Title: Compounds identified in a Belgian Abbey brewing yeast (Saccharomyces cerevisiae)

Belgian Abbey yeast is a commercial Saccharomyces cerevisiae strain used to brew abbey-style ales. The yeast preparation was extracted with ethanol, and the compounds were identified by matching fragment spectra from reversed-phase LC-MS/MS in positive ion mode against spectral libraries.

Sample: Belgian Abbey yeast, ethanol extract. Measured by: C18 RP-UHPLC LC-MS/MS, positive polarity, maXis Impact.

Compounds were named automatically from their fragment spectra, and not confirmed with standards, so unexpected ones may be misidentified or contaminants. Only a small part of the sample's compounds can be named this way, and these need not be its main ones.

- 1-Acetyl-beta-carboline
- Arginine
- Glycerophosphocholine
- Histidine
- Kynurenic acid
- N6-Succinyladenosine
- Phosphocholine
- pyroGlu-Pro
- Riboflavin
- Tetrahydroharman-3-carboxylic acid
- Tryptophan
- Tyrosine
- Tyrosyl-proline

Alongside amino acids and choline head-group metabolites such as glycerophosphocholine and phosphocholine, the list contains tryptophan-derived compounds: kynurenic acid, tetrahydroharman-3-carboxylic acid and 1-acetyl-beta-carboline. Tetrahydro-beta-carbolines form when tryptophan condenses with aldehydes such as acetaldehyde and are typical of fermented foods. Liquid brewing yeast is usually packaged in wort, so some compounds may come from the carrier and not from the cells.